HMGCS1 (Hydroxymethylglutaryl-CoA synthase), Bos taurus [F6RJG0]

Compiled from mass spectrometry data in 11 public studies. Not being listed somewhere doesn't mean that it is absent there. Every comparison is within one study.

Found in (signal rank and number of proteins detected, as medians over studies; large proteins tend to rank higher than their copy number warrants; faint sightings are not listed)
corpus luteum: no. 110 of 1700 (1 study)
MDBK cells: no. 500 of 3100 (1 study)
MDBK cells (Bos taurus with Caprine alphaherpesvirus 1): no. 590 of 3100 (1 study)
rumen epithelium: no. 890 of 3000 (1 study)
submandibular gland: no. 1000 of 3100 (1 study)
granulosa cells: no. 1300 of 4100 (1 study)
blastocyst: no. 1000 of 2300 (1 study)
myoblasts: no. 1600 of 4800 (1 study)
testis: no. 1900 of 4400 (1 study)
arcuate nucleus: no. 2300 of 4300 (1 study)

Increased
culture medium of knee articular cartilage explants from 1-2-week-old calves | TNFα/IL-6/sIL-6R cytokines vs untreated | 4.5-fold (n=3)
peripheral blood lymphocytes of cows whose calves had bovine neonatal pancytopenia (immune deviant phenotype) | pokeweed mitogen (48 h) vs unstimulated, in BNP immune deviant cows | 3.7-fold (n=2)

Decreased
corpus luteum of German Fleckvieh dairy cows | estrous cycle day >18 vs day 13-17 (regression) | 6.3-fold (n=8)
primary bovine myoblast lines derived from skeletal muscle and expanded in culture | conventional differentiation medium vs undifferentiated myoblasts in myoblast medium | 1.4-fold (n=2)